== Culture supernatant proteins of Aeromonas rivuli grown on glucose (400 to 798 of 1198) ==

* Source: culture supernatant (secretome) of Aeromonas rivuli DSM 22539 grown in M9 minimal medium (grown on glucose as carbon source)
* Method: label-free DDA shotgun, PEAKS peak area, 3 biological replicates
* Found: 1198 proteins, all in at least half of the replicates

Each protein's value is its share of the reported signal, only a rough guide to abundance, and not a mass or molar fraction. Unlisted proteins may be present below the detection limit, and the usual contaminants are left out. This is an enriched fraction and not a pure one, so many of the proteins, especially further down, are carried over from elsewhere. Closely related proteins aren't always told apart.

* WP_042043175.1 (hydrolase) | 220 ppm
* WP_005892554.1 (xanthine phosphoribosyltransferase) | 220 ppm
* WP_042039999.1 (SDR family oxidoreductase) | 220 ppm
* WP_224430706.1 (4-hydroxy-tetrahydrodipicolinate reductase) | 220 ppm
* WP_224432528.1 (anthranilate synthase component 1) | 210 ppm
* WP_224431612.1 (glycine--tRNA ligase subunit alpha) | 210 ppm
* WP_224431246.1 (phosphoglycerate kinase) | 210 ppm
* WP_198135309.1 (transcription termination/antitermination protein NusG) | 210 ppm
* WP_042040859.1 (3-dehydroquinate synthase) | 210 ppm, found in 2 of 3
* WP_224432604.1 (DUF2066 domain-containing protein) | 210 ppm
* WP_224431190.1 (sulfurtransferase) | 210 ppm
* WP_042041586.1 (ABC transporter substrate-binding protein) | 210 ppm
* WP_042041641.1 (aspartate kinase) | 210 ppm
* WP_157013878.1 (outer membrane protein assembly factor BamC) | 210 ppm
* WP_042042730.1 (serine O-acetyltransferase) | 210 ppm
* WP_042018200.1 (transcription antitermination factor NusB) | 210 ppm
* WP_042043982.1 (Hsp20 family protein) | 200 ppm
* WP_224431297.1 (NAD+ synthase) | 200 ppm
* WP_224430719.1 (rhodanese-like domain-containing protein) | 200 ppm
* WP_224432580.1 (phosphoglucomutase (alpha-D-glucose-1 6-bisphosphate-dependent)) | 200 ppm, found in 2 of 3
* WP_042044197.1 (isoleucine--tRNA ligase) | 200 ppm, found in 2 of 3
* WP_042043852.1 (type VI secretion system-associated protein TagO) | 200 ppm
* WP_042043305.1 (TIGR02647 family protein) | 190 ppm
* WP_042041605.1 (DUF4426 domain-containing protein) | 190 ppm
* WP_042041615.1 (purine-nucleoside phosphorylase) | 190 ppm
* WP_224432275.1 (bifunctional UDP-sugar hydrolase/5'-nucleotidase UshA) | 190 ppm
* WP_005894855.1 (ferric iron uptake transcriptional regulator) | 190 ppm
* WP_224430485.1 (histidinol dehydrogenase) | 190 ppm
* WP_224432370.1 (DUF3157 family protein) | 190 ppm
* WP_224432310.1 (ATP-dependent zinc metalloprotease FtsH) | 190 ppm
* WP_042041096.1 (3-methyl-2-oxobutanoate hydroxymethyltransferase) | 190 ppm
* csrA (Translational regulator CsrA) | 190 ppm
* WP_042042931.1 (N-acetyltransferase) | 190 ppm
* WP_042041716.1 (NirD/YgiW/YdeI family stress tolerance protein) | 190 ppm
* WP_042040666.1 (DUF2498 family protein) | 190 ppm
* WP_224431941.1 (bifunctional aconitate hydratase 2/2-methylisocitrate dehydratase) | 190 ppm
* WP_042039616.1 (2-isopropylmalate synthase) | 180 ppm
* WP_224432935.1 (recombinase RecA) | 180 ppm
* WP_042039670.1 (D-sedoheptulose 7-phosphate isomerase) | 180 ppm
* WP_224431214.1 (bifunctional phosphoribosylaminoimidazolecarboxamide formyltransferase/IMP cyclohydrolase) | 180 ppm
* WP_224431655.1 (oligopeptidase A) | 180 ppm
* WP_224430434.1 (ketoacyl-ACP synthase III) | 180 ppm
* WP_224432121.1 (UTP--glucose-1-phosphate uridylyltransferase GalU) | 180 ppm
* WP_042041323.1 (ribosome maturation factor RimP) | 180 ppm
* WP_042042724.1 (DNA polymerase I) | 180 ppm
* WP_042041887.1 (division/outer membrane stress-associated lipid-binding lipoprotein) | 180 ppm
* WP_042044165.1 (glutamate--cysteine ligase) | 170 ppm
* WP_224431570.1 (YicC family protein) | 170 ppm
* WP_042043855.1 (type VI secretion system ATPase TssH) | 170 ppm
* WP_224431330.1 (thiol peroxidase) | 170 ppm, found in 2 of 3
* WP_042040130.1 (pseudouridine-5'-phosphate glycosidase) | 170 ppm, found in 2 of 3
* WP_005891007.1 (BolA family iron metabolism protein IbaG) | 170 ppm
* WP_005898824.1 (YbaB/EbfC family nucleoid-associated protein) | 170 ppm
* WP_224432315.1 (30S ribosome-binding factor RbfA) | 170 ppm
* WP_224432004.1 (zinc ABC transporter substrate-binding protein ZnuA) | 170 ppm
* WP_042039637.1 (ribonuclease) | 170 ppm
* WP_042043704.1 (aldo/keto reductase family oxidoreductase) | 170 ppm
* WP_224432415.1 (TAXI family TRAP transporter solute-binding subunit) | 170 ppm
* WP_042039593.1 (porphobilinogen synthase) | 160 ppm
* WP_042042911.1 (H-NS histone family protein) | 160 ppm
* WP_005894859.1 (flavodoxin FldA) | 160 ppm
* WP_042042189.1 (alpha/beta hydrolase YcfP) | 160 ppm
* WP_224430649.1 (YcfL family protein) | 160 ppm
* WP_224431028.1 (acetyl-CoA carboxylase carboxyl transferase subunit alpha) | 160 ppm
* WP_042043158.1 (pirin family protein) | 160 ppm
* WP_224430681.1 (FdhF/YdeP family oxidoreductase) | 160 ppm
* WP_042043541.1 (flagellin) | 150 ppm
* WP_042040780.1 (isocitrate dehydrogenase) | 150 ppm
* WP_042040212.1 (peptidylprolyl isomerase) | 150 ppm
* WP_005897845.1 (RNA polymerase-binding protein DksA) | 150 ppm
* WP_224430676.1 (hypothetical protein) | 150 ppm
* WP_042042237.1 (hypothetical protein) | 150 ppm
* WP_042039516.1 (mannose-6-phosphate isomerase class I) | 150 ppm
* WP_042044133.1 (nucleoside diphosphate kinase regulator) | 150 ppm
* WP_042039665.1 (DUF2066 domain-containing protein) | 150 ppm, found in 2 of 3
* WP_224431648.1 (valine--pyruvate transaminase) | 150 ppm
* WP_042042452.1 (aminopeptidase N) | 150 ppm
* WP_042040657.1 (helix-turn-helix domain-containing protein) | 150 ppm
* WP_042042246.1 (glycine cleavage system aminomethyltransferase GcvT) | 140 ppm
* WP_224431165.1 (phosphoadenylyl-sulfate reductase) | 140 ppm
* WP_042043014.1 (porin) | 140 ppm
* WP_224431636.1 (F0F1 ATP synthase subunit gamma) | 140 ppm
* WP_042043146.1 (DUF2750 domain-containing protein) | 140 ppm
* WP_042043188.1 (hypothetical protein) | 140 ppm
* WP_042041931.1 (phosphoserine phosphatase SerB) | 140 ppm
* WP_042043751.1 (aminopeptidase PepB) | 140 ppm
* WP_042040968.1 (5'-methylthioadenosine/S-adenosylhomocysteine nucleosidase) | 140 ppm
* WP_042042725.1 (isoprenoid biosynthesis glyoxalase ElbB) | 140 ppm
* WP_042041912.1 (KpsF/GutQ family sugar-phosphate isomerase) | 140 ppm
* WP_042044194.1 (4-hydroxy-3-methylbut-2-enyl diphosphate reductase) | 140 ppm
* WP_042040389.1 (putative 4-hydroxy-4-methyl-2-oxoglutarate aldolase) | 130 ppm
* WP_042041578.1 (copper chaperone PCu(A)C) | 130 ppm
* WP_224432861.1 (molybdopterin-dependent oxidoreductase) | 130 ppm
* WP_042043896.1 (hypothetical protein) | 130 ppm
* WP_224431087.1 (succinylglutamate-semialdehyde dehydrogenase) | 130 ppm
* WP_224431808.1 (class II fructose-bisphosphatase) | 130 ppm
* WP_042043445.1 (3-deoxy-7-phosphoheptulonate synthase) | 130 ppm
* WP_042041910.1 (lipopolysaccharide transport periplasmic protein LptA) | 130 ppm
* WP_224432122.1 (ComEA family DNA-binding protein) | 130 ppm
* WP_042042087.1 (cysteine--tRNA ligase) | 130 ppm
* WP_042042427.1 (ribose ABC transporter substrate-binding protein RbsB) | 130 ppm
* WP_042042342.1 (MarR family winged helix-turn-helix transcriptional regulator) | 130 ppm
* WP_042043344.1 (glycine cleavage system protein R) | 130 ppm
* WP_042042450.1 (RNA chaperone ProQ) | 120 ppm
* WP_042039816.1 (DUF4377 domain-containing protein) | 120 ppm
* WP_042040156.1 (molybdopterin adenylyltransferase) | 120 ppm
* WP_042042418.1 (phenylalanine--tRNA ligase subunit beta) | 120 ppm, found in 2 of 3
* WP_042042885.1 (phage shock protein PspA) | 120 ppm
* WP_005895045.1 (RNA chaperone Hfq) | 120 ppm, found in 2 of 3
* WP_224431319.1 (Dyp-type peroxidase) | 120 ppm
* WP_042043785.1 (acetyl-CoA carboxylase carboxyltransferase subunit beta) | 120 ppm
* WP_042039844.1 (YihD family protein) | 120 ppm
* WP_042043384.1 (GTP cyclohydrolase I FolE) | 120 ppm
* WP_042044210.1 (ribosome maturation factor RimM) | 120 ppm
* WP_005895973.1 (septum site-determining protein MinD) | 120 ppm
* WP_042040916.1 (D-alanyl-D-alanine carboxypeptidase) | 120 ppm
* WP_042043237.1 (chorismate synthase) | 120 ppm
* WP_224431748.1 (ribosome biogenesis GTP-binding protein YihA/YsxC) | 120 ppm
* WP_224432438.1 (NAD-dependent malic enzyme) | 120 ppm
* WP_224432076.1 (MliC family protein) | 120 ppm
* WP_042042666.1 (DUF5610 domain-containing protein) | 120 ppm
* WP_224431605.1 (fatty acid oxidation complex subunit alpha FadB) | 120 ppm
* WP_042039570.1 (fatty acid oxidation complex subunit alpha FadB) | 120 ppm
* WP_042040300.1 (L-threonylcarbamoyladenylate synthase) | 110 ppm
* WP_005908129.1 (integration host factor subunit beta) | 110 ppm
* WP_042042199.1 (penicillin-binding protein activator LpoB) | 110 ppm
* WP_005907529.1 (TolC family outer membrane protein) | 110 ppm
* WP_232301938.1 (FKBP-type peptidyl-prolyl cis-trans isomerase) | 110 ppm
* WP_042041481.1 (PatB family C-S lyase) | 110 ppm
* WP_224430558.1 (type VI secretion system ATPase TssH) | 110 ppm, found in 2 of 3
* WP_042040664.1 (NAD-dependent malic enzyme) | 110 ppm
* WP_042040589.1 (glucokinase) | 110 ppm
* WP_042041806.1 (cell division protein FtsA) | 110 ppm
* WP_042039934.1 (protein-methionine-sulfoxide reductase catalytic subunit MsrP) | 110 ppm
* WP_042041800.1 (preprotein translocase subunit SecA) | 110 ppm
* WP_042044436.1 (glycogen/starch/alpha-glucan phosphorylase) | 110 ppm
* WP_042042534.1 (aspartate aminotransferase family protein) | 110 ppm
* WP_224431168.1 (MsnO8 family LLM class oxidoreductase) | 110 ppm
* WP_042043781.1 (aspartate-semialdehyde dehydrogenase) | 110 ppm
* WP_224432093.1 (DUF3299 domain-containing protein) | 100 ppm
* WP_084218143.1 (fumarate reductase (quinol) flavoprotein subunit) | 100 ppm
* WP_042044310.1 (Hsp33 family molecular chaperone HslO) | 100 ppm
* WP_224430653.1 (dihydroorotase) | 100 ppm
* WP_042042339.1 (formate-dependent phosphoribosylglycinamide formyltransferase) | 100 ppm
* WP_042040328.1 (4-hydroxy-tetrahydrodipicolinate synthase) | 100 ppm
* WP_005897830.1 (hypoxanthine phosphoribosyltransferase) | 100 ppm
* WP_005899653.1 (chemotaxis response regulator CheY) | 100 ppm
* WP_042044027.1 (glutamine--fructose-6-phosphate transaminase (isomerizing)) | 100 ppm
* WP_042042965.1 (MucB/RseB C-terminal domain-containing protein) | 100 ppm
* WP_042042283.1 (SIMPL domain-containing protein) | 98 ppm
* WP_224431475.1 (c-type cytochrome) | 98 ppm
* WP_224432717.1 (maleylacetoacetate isomerase) | 98 ppm
* WP_224432211.1 (universal stress protein) | 98 ppm
* WP_224430609.1 (5-methyltetrahydropteroyltriglutamate--homocysteine S-methyltransferase) | 98 ppm
* WP_005905568.1 (ribosome modulation factor) | 98 ppm
* WP_224431234.1 (MucB/RseB C-terminal domain-containing protein) | 96 ppm, found in 2 of 3
* WP_042039982.1 (collagenase) | 96 ppm
* WP_042041738.1 (bacterioferritin) | 95 ppm
* WP_042041753.1 (YegP family protein) | 94 ppm
* WP_224431088.1 (arginine N-succinyltransferase) | 94 ppm
* WP_042040836.1 (redox-regulated ATPase YchF) | 94 ppm
* WP_042040473.1 (peptide chain release factor 3) | 94 ppm
* WP_042039781.1 (DUF3450 domain-containing protein) | 93 ppm
* WP_042042648.1 (Fe-S biogenesis protein NfuA) | 93 ppm
* WP_198135266.1 (retention module-containing protein) | 93 ppm
* WP_042041757.1 (DUF1993 domain-containing protein) | 93 ppm
* WP_042041792.1 (carboxylating nicotinate-nucleotide diphosphorylase) | 92 ppm
* WP_224432041.1 (ABC transporter substrate-binding protein) | 91 ppm
* WP_224431965.1 (glycogen synthase GlgA) | 91 ppm
* WP_042042987.1 (5'/3'-nucleotidase SurE) | 91 ppm
* WP_042043766.1 (ribosome biogenesis GTPase Der) | 91 ppm
* WP_042042407.1 (ribonucleotide-diphosphate reductase subunit beta) | 91 ppm
* WP_042043745.1 (IscS subfamily cysteine desulfurase) | 90 ppm
* WP_224431031.1 (acyl-ACP--UDP-N-acetylglucosamine O-acyltransferase) | 90 ppm
* WP_042041057.1 (alpha/beta fold hydrolase) | 89 ppm
* WP_042040865.1 (PBP1A family penicillin-binding protein) | 88 ppm, found in 2 of 3
* WP_042041517.1 (NAD-dependent malic enzyme) | 87 ppm, found in 2 of 3
* WP_042043393.1 (YceI family protein) | 87 ppm
* WP_042039866.1 (porin OmpA) | 87 ppm
* WP_224431248.1 (uroporphyrinogen decarboxylase) | 87 ppm
* WP_042043271.1 (50S ribosomal protein L3 N(5)-glutamine methyltransferase) | 87 ppm
* WP_042043730.1 (CBS domain-containing protein) | 86 ppm
* WP_042041637.1 (valine--tRNA ligase) | 86 ppm
* WP_224431258.1 (ribonuclease) | 84 ppm, found in 2 of 3
* WP_224431789.1 (signal recognition particle-docking protein FtsY) | 83 ppm
* WP_224431040.1 (PTS glucose transporter subunit IIBC) | 83 ppm
* WP_224432529.1 (acyl-CoA thioesterase II) | 82 ppm
* WP_042043758.1 (type IV pilus biogenesis/stability protein PilW) | 82 ppm
* WP_042040969.1 (oligoribonuclease) | 81 ppm
* WP_224430591.1 (ABC-F family ATPase) | 81 ppm
* WP_042043361.1 (nitrate reductase catalytic subunit NapA) | 80 ppm
* WP_042043172.1 (hydrolase) | 80 ppm
* WP_042044313.1 (aminopeptidase P family protein) | 79 ppm
* WP_042042362.1 (D-alanine--D-alanine ligase) | 79 ppm
* WP_042042086.1 (peptidylprolyl isomerase) | 79 ppm
* WP_042043817.1 (histidine--tRNA ligase) | 78 ppm
* WP_042041779.1 (bifunctional aconitate hydratase 2/2-methylisocitrate dehydratase) | 78 ppm
* WP_042044293.1 (3'(2') 5'-bisphosphate nucleotidase CysQ) | 78 ppm
* WP_042652500.1 (hypothetical protein) | 78 ppm
* WP_042040199.1 (OsmC family protein) | 78 ppm
* WP_224431966.1 (glucose-1-phosphate adenylyltransferase) | 78 ppm
* WP_042041607.1 (Rsd/AlgQ family anti-sigma factor) | 78 ppm
* WP_224432126.1 (Ig-like domain-containing protein) | 78 ppm, found in 2 of 3
* WP_042040799.1 (YajG family lipoprotein) | 77 ppm
* WP_042040824.1 (hemerythrin domain-containing protein) | 77 ppm
* WP_005905044.1 (30S ribosomal protein S15) | 77 ppm, found in 2 of 3
* WP_042042961.1 (L-aspartate oxidase) | 76 ppm
* WP_224432527.1 (aminodeoxychorismate/anthranilate synthase component II) | 76 ppm
* WP_042039922.1 (cytochrome c4) | 75 ppm
* WP_042043466.1 (sn-glycerol-3-phosphate ABC transporter ATP-binding protein UgpC) | 75 ppm
* WP_042042959.1 (tRNA-modifying protein YgfZ) | 75 ppm
* WP_042039968.1 (response regulator transcription factor) | 75 ppm
* WP_042042533.1 (glutamine synthetase family protein) | 74 ppm
* WP_224431523.1 (glutamine synthetase family protein) | 74 ppm
* WP_224431060.1 (outer membrane protein OmpK) | 74 ppm
* WP_224431349.1 (HTH-type transcriptional regulator Cbl) | 74 ppm
* WP_224432769.1 (bifunctional metallophosphatase/5'-nucleotidase) | 73 ppm
* WP_224432669.1 (HAD-IIA family hydrolase) | 70 ppm
* WP_042043571.1 (TolC family outer membrane protein) | 69 ppm, found in 2 of 3
* WP_042041209.1 (sensor domain-containing diguanylate cyclase) | 68 ppm
* WP_224430655.1 (alanine racemase) | 68 ppm
* WP_042041768.1 (dihydroneopterin aldolase) | 68 ppm
* WP_005895976.1 (cell division topological specificity factor MinE) | 68 ppm
* WP_157014057.1 (imidazole glycerol phosphate synthase subunit HisH) | 67 ppm
* WP_042042163.1 (pyridoxamine 5'-phosphate oxidase family protein) | 67 ppm
* WP_042043357.1 (two-component system response regulator NarL) | 66 ppm
* WP_042042539.1 (polyamine ABC transporter ATP-binding protein) | 66 ppm
* WP_042041170.1 (quinolinate synthase NadA) | 66 ppm
* WP_025328763.1 (ribonuclease PH) | 66 ppm
* WP_042044345.1 (Maf-like protein) | 65 ppm
* WP_224431594.1 (glycine C-acetyltransferase) | 65 ppm
* WP_224430486.1 (histidinol-phosphate transaminase) | 65 ppm
* WP_042043211.1 (bifunctional histidinol-phosphatase/imidazoleglycerol-phosphate dehydratase HisB) | 64 ppm
* WP_042043568.1 (glutamate synthase large subunit) | 64 ppm
* WP_042042999.1 (cytochrome b562) | 64 ppm
* WP_224432145.1 (DUF2860 domain-containing protein) | 64 ppm
* WP_042042835.1 (outer membrane protein transport protein) | 63 ppm, found in 2 of 3
* WP_042040903.1 (CNNM family magnesium/cobalt transport protein CorC) | 63 ppm
* WP_042041086.1 (glutamate-1-semialdehyde 2 1-aminomutase) | 62 ppm
* WP_224431613.1 (glycine--tRNA ligase subunit beta) | 61 ppm
* WP_005908994.1 (integration host factor subunit alpha) | 61 ppm
* WP_042043737.1 (lipoprotein NlpI) | 61 ppm
* WP_224432626.1 (3-deoxy-manno-octulosonate cytidylyltransferase) | 60 ppm
* WP_042044169.1 (NADP-dependent oxidoreductase) | 60 ppm
* WP_224431233.1 (translation elongation factor 4) | 60 ppm
* WP_224431014.1 (glutathione S-transferase N-terminal domain-containing protein) | 60 ppm
* WP_042043449.1 (DUF413 domain-containing protein) | 59 ppm
* WP_042042023.1 (outer membrane beta-barrel protein) | 59 ppm
* WP_005891844.1 (met regulon transcriptional regulator MetJ) | 59 ppm
* WP_042042613.1 (Re/Si-specific NAD(P)(+) transhydrogenase subunit beta) | 59 ppm
* WP_042040293.1 (tryptophan synthase subunit alpha) | 59 ppm
* WP_224431741.1 (methionyl-tRNA formyltransferase) | 58 ppm
* WP_224431568.1 (orotate phosphoribosyltransferase) | 58 ppm
* WP_224431707.1 (threonine ammonia-lyase biosynthetic) | 58 ppm
* WP_224431328.1 (alkaline phosphatase family protein) | 57 ppm
* WP_042041729.1 (glucose-1-phosphate adenylyltransferase) | 57 ppm, found in 2 of 3
* WP_042043765.1 (outer membrane protein assembly factor BamB) | 57 ppm
* WP_224432057.1 (D-hexose-6-phosphate mutarotase) | 57 ppm
* WP_042043967.1 (DUF4382 domain-containing protein) | 56 ppm
* WP_224432541.1 (beta-N-acetylglucosaminidase domain-containing protein) | 56 ppm
* WP_042041599.1 (type IVa pilus ATPase TapT) | 55 ppm
* WP_224431838.1 (hypothetical protein) | 55 ppm
* WP_224432543.1 (succinyl-diaminopimelate desuccinylase) | 55 ppm
* WP_042043128.1 (ATP-dependent protease ATP-binding subunit ClpX) | 55 ppm
* WP_042042990.1 (peptidoglycan DD-metalloendopeptidase family protein) | 55 ppm
* WP_224432696.1 (histidine--tRNA ligase) | 55 ppm, found in 2 of 3
* WP_224431384.1 (M24B family metallopeptidase) | 54 ppm, found in 2 of 3
* WP_157014136.1 (bifunctional aspartate kinase/homoserine dehydrogenase II) | 54 ppm
* WP_042041117.1 (sulfate adenylyltransferase subunit CysD) | 54 ppm
* WP_224431045.1 (NADPH-dependent 7-cyano-7-deazaguanine reductase QueF) | 54 ppm
* WP_042041284.1 (NAD(P)H nitroreductase) | 54 ppm
* WP_224431229.1 (GTP diphosphokinase) | 53 ppm
* WP_005902590.1 (uridine kinase) | 53 ppm
* WP_005907033.1 (Fe-S cluster assembly scaffold IscU) | 53 ppm
* WP_042039582.1 (glycine--tRNA ligase subunit beta) | 52 ppm
* WP_042040765.1 (PTS glucose transporter subunit IIBC) | 52 ppm, found in 2 of 3
* WP_042040025.1 (iron donor protein CyaY) | 51 ppm
* WP_042041297.1 (molecular chaperone TorD) | 51 ppm
* WP_042042455.1 (quinone-dependent dihydroorotate dehydrogenase) | 51 ppm
* WP_224432683.1 (rhodanese-like domain-containing protein) | 51 ppm
* WP_005896722.1 (phosphoribulokinase) | 51 ppm
* WP_042041168.1 (4-alpha-glucanotransferase) | 51 ppm
* WP_224431581.1 (hypothetical protein) | 51 ppm
* WP_224431557.1 (DUF2799 domain-containing protein) | 51 ppm
* WP_224430807.1 (nitrate reductase catalytic subunit NapA) | 50 ppm
* WP_224431981.1 (outer membrane channel protein TolC) | 50 ppm
* WP_042040816.1 (16S rRNA (uracil(1498)-N(3))-methyltransferase) | 50 ppm
* WP_224432014.1 (valine--tRNA ligase) | 50 ppm
* WP_042043021.1 (molybdopterin-binding oxidoreductase) | 49 ppm
* WP_042039711.1 (replication initiation negative regulator SeqA) | 49 ppm
* WP_224432123.1 (3'(2') 5'-bisphosphate nucleotidase CysQ) | 49 ppm
* WP_042041906.1 (PTS IIA-like nitrogen regulatory protein PtsN) | 48 ppm
* WP_224430780.1 (VOC family protein) | 48 ppm
* WP_224431635.1 (bifunctional UDP-N-acetylglucosamine diphosphorylase/glucosamine-1-phosphate N-acetyltransferase GlmU) | 48 ppm
* WP_224430514.1 (triose-phosphate isomerase) | 48 ppm
* WP_042044185.1 (23S rRNA (guanosine(2251)-2'-O)-methyltransferase RlmB) | 48 ppm
* WP_042041266.1 (YciI family protein) | 48 ppm
* WP_042042363.1 (VOC family protein) | 47 ppm
* WP_042043336.1 (flagellar hook-associated protein FlgK) | 47 ppm
* WP_042039919.1 (shikimate dehydrogenase) | 47 ppm
* WP_224432025.1 (DUF2950 domain-containing protein) | 47 ppm
* WP_042040344.1 (glycosyl hydrolase family 18 protein) | 46 ppm
* WP_224432066.1 (Cof-type HAD-IIB family hydrolase) | 46 ppm
* WP_042040296.1 (anthranilate phosphoribosyltransferase) | 46 ppm
* WP_224431609.1 (RidA family protein) | 46 ppm
* WP_042041301.1 (bifunctional diaminohydroxyphosphoribosylaminopyrimidine deaminase/5-amino-6-(5-phosphoribosylamino)uracil reductase RibD) | 46 ppm
* WP_042040689.1 (copper homeostasis protein CutC) | 46 ppm
* WP_157013822.1 (pyridoxamine 5'-phosphate oxidase) | 46 ppm
* WP_224432209.1 (glutamate 5-kinase) | 46 ppm
* WP_224431927.1 (preprotein translocase subunit SecA) | 45 ppm, found in 2 of 3
* WP_042043682.1 (NADH-quinone oxidoreductase subunit NuoG) | 45 ppm
* WP_042042208.1 (alanine racemase) | 45 ppm, found in 2 of 3
* WP_042042618.1 (cytochrome c4) | 45 ppm
* WP_042043657.1 (transcriptional regulator) | 44 ppm
* WP_042040959.1 (octaprenyl diphosphate synthase) | 44 ppm
* WP_224431730.1 (Ig-like domain-containing protein) | 44 ppm
* WP_224430709.1 (ribose-5-phosphate isomerase RpiA) | 44 ppm
* WP_224432728.1 (orotidine-5'-phosphate decarboxylase) | 44 ppm
* WP_224430957.1 (Gfo/Idh/MocA family oxidoreductase) | 44 ppm
* WP_042043964.1 (ATP-dependent RNA helicase RhlB) | 44 ppm
* WP_224433035.1 (assimilatory sulfite reductase (NADPH) flavoprotein subunit) | 44 ppm
* WP_232302013.1 (hypothetical protein) | 43 ppm
* WP_198135231.1 (MurR/RpiR family transcriptional regulator) | 43 ppm
* WP_042039783.1 (MotA/TolQ/ExbB proton channel family protein) | 43 ppm
* WP_042042935.1 (DUF465 domain-containing protein) | 43 ppm
* WP_224432556.1 (dethiobiotin synthase) | 42 ppm
* WP_224432131.1 (arylesterase) | 42 ppm
* WP_224430634.1 (lysine-sensitive aspartokinase 3) | 42 ppm
* WP_224430810.1 (H-NS histone family protein) | 41 ppm
* WP_052448167.1 (transporter) | 41 ppm, found in 2 of 3
* WP_042040201.1 (DUF4136 domain-containing protein) | 41 ppm
* WP_224433012.1 (M48 family metalloprotease) | 41 ppm
* WP_224431161.1 (alanine racemase) | 41 ppm
* WP_224430968.1 (OmpA family protein) | 41 ppm
* WP_042040876.1 (succinate dehydrogenase/fumarate reductase iron-sulfur subunit) | 40 ppm
* WP_224431705.1 (branched-chain amino acid transaminase) | 40 ppm
* WP_042041153.1 (Cof-type HAD-IIB family hydrolase) | 40 ppm
* WP_224431569.1 (ribonuclease PH) | 40 ppm, found in 2 of 3
* WP_042042921.1 (GTP cyclohydrolase II) | 39 ppm
* WP_224432136.1 (acetate kinase) | 39 ppm
* WP_224430755.1 (HTH-type transcriptional regulator HdfR) | 39 ppm
* WP_224431746.1 (oxygen-dependent coproporphyrinogen oxidase) | 39 ppm
* WP_042039917.1 (oxygen-dependent coproporphyrinogen oxidase) | 38 ppm, found in 2 of 3
* WP_042041675.1 (DsbA family protein) | 38 ppm
* WP_005891102.1 (SIS domain-containing protein) | 38 ppm
* WP_042043419.1 (tellurite resistance TerB family protein) | 38 ppm
* WP_224431192.1 (M20/M25/M40 family metallo-hydrolase) | 37 ppm
* WP_224431702.1 (nicotinamidase) | 37 ppm
* WP_224432837.1 (selenide water dikinase SelD) | 37 ppm
* WP_224430482.1 (tRNA (adenosine(37)-N6)-threonylcarbamoyltransferase complex dimerization subunit type 1 TsaB) | 36 ppm
* WP_042042683.1 (molecular chaperone DnaJ) | 36 ppm
* WP_224432653.1 (NADH-quinone oxidoreductase subunit NuoG) | 36 ppm
* WP_224431979.1 (TIGR00153 family protein) | 36 ppm
* WP_042042380.1 (CBS domain-containing protein) | 36 ppm
* WP_224431295.1 (23S rRNA (guanosine(2251)-2'-O)-methyltransferase RlmB) | 36 ppm, found in 2 of 3
* WP_042042046.1 (Vat family streptogramin A O-acetyltransferase) | 35 ppm
* WP_224432154.1 (extracellular solute-binding protein) | 35 ppm
* WP_232301987.1 (polyamine ABC transporter substrate-binding protein) | 35 ppm
* WP_224431715.1 (S-(hydroxymethyl)glutathione dehydrogenase/class III alcohol dehydrogenase) | 35 ppm
* WP_224432056.1 (quinolinate synthase NadA) | 34 ppm, found in 2 of 3
* WP_052448153.1 (S-type pyocin domain-containing protein) | 34 ppm
* WP_224430650.1 (purine nucleoside phosphoramidase) | 34 ppm
* WP_042042490.1 (beta-ketoacyl-ACP synthase II) | 34 ppm
* WP_157014067.1 (Slp family lipoprotein) | 33 ppm
* WP_042042166.1 (DUF4357 domain-containing protein) | 33 ppm
* WP_224432313.1 (triose-phosphate isomerase) | 33 ppm
* WP_042042985.1 (2-C-methyl-D-erythritol 2 4-cyclodiphosphate synthase) | 33 ppm
* WP_042042348.1 (HI1450 family dsDNA-mimic protein) | 33 ppm
* WP_042040796.1 (Na(+)-translocating NADH-quinone reductase subunit A) | 33 ppm, found in 2 of 3
* WP_224430909.1 (30S ribosomal protein S12 methylthiotransferase RimO) | 33 ppm
* WP_224431747.1 (shikimate dehydrogenase) | 33 ppm, found in 2 of 3
* WP_224431009.1 (L D-transpeptidase family protein) | 33 ppm
* WP_224432302.1 (bifunctional 3 4-dihydroxy-2-butanone-4-phosphate synthase/GTP cyclohydrolase II) | 33 ppm
* WP_042039656.1 (phosphate signaling complex protein PhoU) | 32 ppm
* WP_005895067.1 (oxidative damage protection protein) | 32 ppm
* WP_224431196.1 (3-isopropylmalate dehydrogenase) | 32 ppm
* WP_224431714.1 (S-formylglutathione hydrolase) | 32 ppm
* WP_042039997.1 (iron-containing alcohol dehydrogenase) | 32 ppm
* WP_224430443.1 (class 1 fructose-bisphosphatase) | 31 ppm
* WP_042041798.1 (cell division protein ZapD) | 31 ppm
* WP_157014071.1 (hypothetical protein) | 31 ppm
* WP_224431854.1 (HesA/MoeB/ThiF family protein) | 31 ppm
* WP_224431889.1 (3-deoxy-manno-octulosonate-8-phosphatase KdsC) | 31 ppm
* WP_224431237.1 (tRNA-modifying protein YgfZ) | 31 ppm, found in 2 of 3
* WP_042044265.1 (sugar O-acetyltransferase) | 31 ppm
* WP_042042338.1 (hexitol phosphatase HxpB) | 31 ppm
* WP_224431982.1 (ADP-ribose diphosphatase) | 31 ppm
* WP_042040642.1 (Gfo/Idh/MocA family oxidoreductase) | 31 ppm, found in 2 of 3
* WP_042043343.1 (polyphosphate kinase 1) | 30 ppm
* WP_224432419.1 (YciK family oxidoreductase) | 30 ppm
* WP_042041098.1 (antibiotic biosynthesis monooxygenase) | 30 ppm
* WP_005907442.1 (chemotaxis protein CheW) | 30 ppm
* WP_042040769.1 (flavodoxin) | 30 ppm
* WP_224431006.1 (NAD-dependent DNA ligase LigA) | 30 ppm
* WP_005900347.1 (type II 3-dehydroquinate dehydratase) | 29 ppm
* WP_005907038.1 (ISC system 2Fe-2S type ferredoxin) | 29 ppm
* WP_042040854.1 (phosphoglycolate phosphatase) | 29 ppm
* WP_224432095.1 (ABC transporter ATP-binding protein) | 29 ppm
* WP_042040939.1 (class II fumarate hydratase) | 29 ppm